Title: Homo sapiens ZNF835 – Zinc finger protein 835 [Q9Y2P0]

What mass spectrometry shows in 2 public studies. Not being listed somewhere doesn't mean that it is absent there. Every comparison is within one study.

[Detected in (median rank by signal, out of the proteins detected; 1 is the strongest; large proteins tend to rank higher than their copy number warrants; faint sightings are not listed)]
* D283 Med cells [rank 5500 of 9600 (1 study)]

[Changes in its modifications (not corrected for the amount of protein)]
* S97 phosphorylation (Q9Y2P0): 4 days vs 0 min of differentiation — human pluripotent stem cells differentiating into cerebral organoids — 1.3-fold lower (n=4)
* S97 phosphorylation (Q9Y2P0): 8 days vs 0 min of differentiation — human pluripotent stem cells differentiating into cerebral organoids — 1.4-fold lower (n=4)